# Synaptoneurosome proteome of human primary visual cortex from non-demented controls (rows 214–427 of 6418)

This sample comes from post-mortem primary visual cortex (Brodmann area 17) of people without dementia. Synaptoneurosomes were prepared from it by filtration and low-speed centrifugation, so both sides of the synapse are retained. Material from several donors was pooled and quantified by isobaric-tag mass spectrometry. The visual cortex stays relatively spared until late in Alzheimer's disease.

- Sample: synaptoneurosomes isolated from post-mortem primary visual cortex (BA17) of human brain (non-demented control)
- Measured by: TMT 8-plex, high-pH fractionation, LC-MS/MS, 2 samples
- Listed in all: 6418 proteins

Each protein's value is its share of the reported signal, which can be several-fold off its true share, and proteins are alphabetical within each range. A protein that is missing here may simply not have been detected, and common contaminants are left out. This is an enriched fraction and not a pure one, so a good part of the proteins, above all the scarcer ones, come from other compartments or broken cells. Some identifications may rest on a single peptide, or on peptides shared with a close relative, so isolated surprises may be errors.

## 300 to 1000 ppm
NADH dehydrogenase [ubiquinone] 1 alpha subcomplex subunit 10, mitochondrial (A0A087WXC5); 4-aminobutyrate aminotransferase, mitochondrial (ABAT) [P80404]; Active breakpoint cluster region-related protein (ABR) [Q12979]; ATP-citrate synthase (ACLY) [P53396]; Cytosolic acyl coenzyme A thioester hydrolase (ACOT7) [O00154]; Alpha-actinin-2 (ACTN2) [P35609]; Disintegrin and metalloproteinase domain-containing protein 22 (ADAM22) [Q9P0K1]; Alpha-adducin (ADD1) [P35611]; S-adenosylhomocysteine hydrolase-like protein 1 (AHCYL1) [O43865]; Neuroblast differentiation-associated protein AHNAK (AHNAK) [Q09666]; Succinate-semialdehyde dehydrogenase, mitochondrial (ALDH5A1) [P51649]; Methylmalonate-semialdehyde/malonate-semialdehyde dehydrogenase [acylating], mitochondrial (ALDH6A1) [Q02252]; Alpha-aminoadipic semialdehyde dehydrogenase (ALDH7A1) [P49419]; Anillin (ANLN) [Q9NQW6]; AP-2 complex subunit alpha-2 (AP2A2) [O94973]; AP-2 complex subunit mu (AP2M1) [Q96CW1]; AP-3 complex subunit beta-2 (AP3B2) [Q13367]; AP-3 complex subunit delta-1 (AP3D1) [O14617]; ADP-ribosylation factor 5 (ARF5) [P84085]; Actin-related protein 2/3 complex subunit 2 (ARPC2) [O15144].
ATPase family AAA domain-containing protein 3A (ATAD3A) [Q9NVI7]; Atlastin-1 (ATL1) [Q8WXF7]; Sodium/potassium-transporting ATPase subunit beta-2 (ATP1B2) [P14415]; ATP synthase F(0) complex subunit B1, mitochondrial (ATP5F1) [Q5QNZ2]; ATP synthase peripheral stalk subunit F6, mitochondrial (ATP5PF) [P18859]; V-type proton ATPase subunit d 1 (ATP6V0D1) [P61421]; V-type proton ATPase subunit H (ATP6V1H) [Q9UI12]; Phospholipid-transporting ATPase IA (ATP8A1) [Q9Y2Q0]; BAR/IMD domain-containing adapter protein 2 (BAIAP2) [Q9UQB8]; Brevican core protein (BCAN) [Q96GW7]; Breast carcinoma-amplified sequence 1 (BCAS1) [O75363]; Cell adhesion molecule 3 (CADM3) [Q8N126]; Calreticulin (CALR) [P27797]; Calcium/calmodulin-dependent protein kinase type II subunit delta (CAMK2D) [E9PF82]; Adenylyl cyclase-associated protein 1 (CAP1) [Q01518]; Adenylyl cyclase-associated protein 2 (CAP2) [P40123]; F-actin-capping protein subunit beta (CAPZB) [P47756]; Carbonyl reductase [NADPH] 1 (CBR1) [P16152]; T-complex protein 1 subunit beta (CCT2) [P78371]; T-complex protein 1 subunit gamma (CCT3) [P49368].
T-complex protein 1 subunit delta (CCT4) [P50991]; T-complex protein 1 subunit epsilon (CCT5) [P48643]; T-complex protein 1 subunit zeta (CCT6A) [P40227]; T-complex protein 1 subunit eta (CCT7) [Q99832]; Leukocyte surface antigen CD47 (CD47) [Q08722]; CD9 antigen (CD9) [P21926]; Citron Rho-interacting kinase (CIT) [O14578]; Creatine kinase U-type, mitochondrial (CKMT1A) [P12532]; CLIP-associating protein 2 (CLASP2) [O75122]; Claudin-11 (CLDN11) [O75508]; CAP-Gly domain-containing linker protein 2 (CLIP2) [Q9UDT6]; Cytosolic non-specific dipeptidase (CNDP2) [Q96KP4]; Contactin-associated protein-like 2 (CNTNAP2) [Q9UHC6]; Coatomer subunit alpha (COPA) [P53621]; Cytochrome c oxidase subunit 5A, mitochondrial (COX5A) [P20674]; Cytochrome c oxidase subunit 6B1 (COX6B1) [P14854]; Complexin-2 (CPLX2) [Q6PUV4]; Dihydropyrimidinase-related protein 1 (CRMP1) [Q14194]; Alpha-crystallin B chain (CRYAB) [P02511]; Ketimine reductase mu-crystallin (CRYM) [Q14894].
Cathepsin D (CTSD) [P07339]; Cytoplasmic FMR1-interacting protein 2 (CYFIP2) [Q96F07]; Drebrin (DBN1) [Q16643]; Serine/threonine-protein kinase DCLK1 (DCLK1) [O15075]; Dynactin subunit 2 (DCTN2) [Q13561]; N(G),N(G)-dimethylarginine dimethylaminohydrolase 1 (DDAH1) [O94760]; Dihydrolipoyllysine-residue acetyltransferase component of pyruvate dehydrogenase complex, mitochondrial (DLAT) [P10515]; Disks large homolog 4 (DLG4) [P78352]; Dihydrolipoyllysine-residue succinyltransferase component of 2-oxoglutarate dehydrogenase complex, mitochondrial (DLST) [P36957]; Auxilin (DNAJC6) [O75061]; Dynamin-3 (DNM3) [Q9UQ16]; Dihydropyrimidinase-related protein 3 (DPYSL3) [Q14195]; Dihydropyrimidinase-related protein 5 (DPYSL5) [Q9BPU6]; Enoyl-CoA hydratase, mitochondrial (ECHS1) [P30084]; Early endosome antigen 1 (EEA1) [Q15075]; Putative elongation factor 1-alpha-like 3 (EEF1A1P5) [Q5VTE0]; Band 4.1-like protein 2 (EPB41L2) [O43491]; ERC protein 2 (ERC2) [O15083]; Flotillin-2 (FLOT2) [Q14254]; Fascin (FSCN1) [Q16658].
Glutamine amidotransferase-like class 1 domain-containing protein 3, mitochondrial (GATD3) [P0DPI2]; Guanine deaminase (GDA) [Q9Y2T3]; Rab GDP dissociation inhibitor beta (GDI2) [P50395]; Guanine nucleotide-binding protein G(i) subunit alpha-2 (GNAI2) [P04899]; Guanine nucleotide-binding protein G(z) subunit alpha (GNAZ) [P19086]; Aspartate aminotransferase, cytoplasmic (GOT1) [P17174]; Glycerol-3-phosphate dehydrogenase, mitochondrial (GPD2) [P43304]; Neuronal membrane glycoprotein M6-a (GPM6A) [P51674]; Neuronal membrane glycoprotein M6-b (GPM6B) [Q13491]; Glutamate receptor 2 (GRIA2) [P42262]; GRIP1-associated protein 1 (GRIPAP1) [Q4V328]; Trifunctional enzyme subunit beta, mitochondrial (HADHB) [P55084]; Hemoglobin subunit alpha (HBA1) [P69905]; Hippocalcin-like protein 1 (HPCAL1) [P37235]; Endoplasmin (HSP90B1) [P14625]; Heat shock 70 kDa protein 4L (HSPA4L) [O95757]; Huntingtin (HTT) [P42858]; E3 ubiquitin-protein ligase HUWE1 (HUWE1) [Q7Z6Z7]; Isocitrate dehydrogenase [NAD] subunit beta, mitochondrial (IDH3B) [O43837]; Immunoglobulin superfamily member 8 (IGSF8) [Q969P0].
Alpha-internexin (INA) [Q16352]; IQ motif and SEC7 domain-containing protein 1 (IQSEC1) [Q6DN90]; Inositol 1,4,5-trisphosphate-gated calcium channel ITPR1 (ITPR1) [Q14643]; Uncharacterized protein KIAA0513 (KIAA0513) [O60268]; Kinesin-like protein KIF1A (KIF1A) [Q12756]; Kinesin light chain 1 (KLC1) [Q07866]; Importin subunit beta-1 (KPNB1) [Q14974]; L-lactate dehydrogenase A chain (LDHA) [P00338]; Mitochondrial proton/calcium exchanger protein (LETM1) [O95202]; Galectin-1 (LGALS1) [P09382]; Lon protease homolog, mitochondrial (LONP1) [P36776]; Limbic system-associated membrane protein (LSAMP) [Q13449]; Amine oxidase [flavin-containing] B (MAOB) [P27338]; Myristoylated alanine-rich C-kinase substrate (MARCKS) [P29966]; Myosin phosphatase Rho-interacting protein (MPRIP) [H0Y2S9]; Moesin (MSN) [P26038]; Microtubule cross-linking factor 3 (MTCL3) [Q5TF21]; Major vault protein (MVP) [Q14764]; Unconventional myosin-Id (MYO1D) [O94832]; Alpha-soluble NSF attachment protein (NAPA) [P54920].
Gamma-soluble NSF attachment protein (NAPG) [Q99747]; Neurochondrin (NCDN) [Q9UBB6]; Nck-associated protein 1 (NCKAP1) [Q9Y2A7]; NADH dehydrogenase [ubiquinone] 1 alpha subcomplex subunit 9, mitochondrial (NDUFA9) [Q16795]; Acyl carrier protein, mitochondrial (NDUFAB1) [O14561]; NADH dehydrogenase [ubiquinone] iron-sulfur protein 2, mitochondrial (NDUFS2) [O75306]; NADH dehydrogenase [ubiquinone] flavoprotein 1, mitochondrial (NDUFV1) [P49821]; Nucleoside diphosphate kinase B (NME2) [P22392]; Neuroplastin (NPTN) [Q9Y639]; Neuronal cell adhesion molecule (NRCAM) [Q92823]; 2-oxoglutarate dehydrogenase-like, mitochondrial (OGDHL) [Q9ULD0]; Opioid-binding protein/cell adhesion molecule (OPCML) [Q14982]; Oxidation resistance protein 1 (OXR1) [Q8N573]; Protein disulfide-isomerase (P4HB) [P07237]; Platelet-activating factor acetylhydrolase IB subunit beta (PAFAH1B1) [P43034]; Paralemmin-1 (PALM) [O75781]; Parkinson disease protein 7 (PARK7) [Q99497]; Pyruvate carboxylase, mitochondrial (PC) [P11498]; Propionyl-CoA carboxylase beta chain, mitochondrial (PCCB) [P05166]; Programmed cell death 6-interacting protein (PDCD6IP) [Q8WUM4].
cGMP-dependent 3',5'-cyclic phosphodiesterase (PDE2A) [O00408]; Protein disulfide-isomerase A3 (PDIA3) [P30101]; ATP-dependent 6-phosphofructokinase, muscle type (PFKM) [P08237]; Phosphoglucomutase-1 (PGM1) [P36871]; Prohibitin-2 (PHB2) [Q99623]; D-3-phosphoglycerate dehydrogenase (PHGDH) [O43175]; Phosphatidylinositol 4-kinase alpha (PI4KA) [P42356]; Plastin-3 (PLS3) [P13797]; Liprin-alpha-3 (PPFIA3) [O75145]; Protein phosphatase 3 catalytic subunit alpha (PPP3CA) [Q08209]; Peroxiredoxin-2 (PRDX2) [P32119]; Thioredoxin-dependent peroxide reductase, mitochondrial (PRDX3) [P30048]; Peroxiredoxin-5, mitochondrial (PRDX5) [P30044]; Peroxiredoxin-6 (PRDX6) [P30041]; Protein kinase C beta type (PRKCB) [P05771]; Prosaposin (PSAP) [P07602]; Phosphoserine aminotransferase (PSAT1) [Q9Y617]; Protein-tyrosine kinase 2-beta (PTK2B) [Q14289]; Glycogen phosphorylase, muscle form (PYGM) [P11217]; Ras-related protein Rab-14 (RAB14) [P61106].
Ras-related protein Rab-1A (RAB1A) [P62820]; Ras-related protein Rab-3A (RAB3A) [P20336]; Ras-related protein Rab-6B (RAB6B) [Q9NRW1]; Ras-related protein Rab-7a (RAB7A) [P51149]; Rap1 GTPase-GDP dissociation stimulator 1 (RAP1GDS1) [P52306]; Transforming protein RhoA (RHOA) [P61586]; Ubiquitin-ribosomal protein eS31 fusion protein (RPS27A) [P62979]; Reticulon-1 (RTN1) [Q16799]; Reticulon-3 (RTN3) [O95197]; Protein RUFY3 (RUFY3) [Q7L099]; Myotubularin-related protein 5 (SBF1) [O95248]; Sodium channel protein type 2 subunit alpha (SCN2A) [Q99250]; Secernin-1 (SCRN1) [Q12765]; Septin-4 (SEPTIN4) [O43236]; Septin-9 (SEPTIN9) [Q9UHD8]; Sideroflexin-1 (SFXN1) [Q9H9B4]; SH3-containing GRB2-like protein 3-interacting protein 1 (SGIP1) [Q9BQI5]; SH3 and multiple ankyrin repeat domains protein 3 (SHANK3) [Q9BYB0]; NAD-dependent protein deacetylase sirtuin-2 (SIRT2) [Q8IXJ6]; S-phase kinase-associated protein 1 (SKP1) [P63208].
Solute carrier family 12 member 5 (SLC12A5) [Q9H2X9]; Vesicular glutamate transporter 1 (SLC17A7) [Q9P2U7]; Amino acid transporter heavy chain SLC3A2 (SLC3A2) [P08195]; Sodium-driven chloride bicarbonate exchanger (SLC4A10/SLC4A7) [Q6U841]; Clathrin coat assembly protein AP180 (SNAP91) [O60641]; Sorbin and SH3 domain-containing protein 1 (SORBS1) [Q9BX66]; Spectrin beta chain, non-erythrocytic 4 (SPTBN4) [Q9H254]; Syntaxin-1A (STX1A) [Q16623]; Synaptic vesicle glycoprotein 2A (SV2A) [Q7L0J3]; Synaptic vesicle glycoprotein 2B (SV2B) [Q7L1I2]; Synapsin-2 (SYN2) [Q92777]; Ras/Rap GTPase-activating protein SynGAP (SYNGAP1) [Q96PV0]; Transgelin-3 (TAGLN3) [Q9UI15]; Transaldolase (TALDO1) [P37837]; T-complex protein 1 subunit alpha (TCP1) [P17987]; Serotransferrin (TF) [P02787]; Talin-1 (TLN1) [Q9Y490]; Tropomodulin-2 (TMOD2) [Q9NZR1]; Tropomyosin alpha-3 chain (TPM3) [P06753]; Tubulin polymerization-promoting protein (TPPP) [O94811].
Heat shock protein 75 kDa, mitochondrial (TRAP1) [Q12931]; Tripartite motif-containing protein 2 (TRIM2) [Q9C040]; Triple functional domain protein (TRIO) [O75962]; Tubulin alpha-4A chain (TUBA4A) [P68366]; Tubulin beta-3 chain (TUBB3) [Q13509]; Tubulin beta-4A chain (TUBB4A) [P04350]; Elongation factor Tu, mitochondrial (TUFM) [P49411]; E3 ubiquitin-protein ligase UBR4 (UBR4) [Q5T4S7]; Cytochrome b-c1 complex subunit 7 (UQCRB) [P14927]; Ubiquitin carboxyl-terminal hydrolase 9X (USP9X) [Q93008]; Vacuolar protein sorting-associated protein 35 (VPS35) [Q96QK1]; WD repeat-containing protein 7 (WDR7) [Q9Y4E6]; 14-3-3 protein eta (YWHAH) [Q04917]; 14-3-3 protein theta (YWHAQ) [P27348].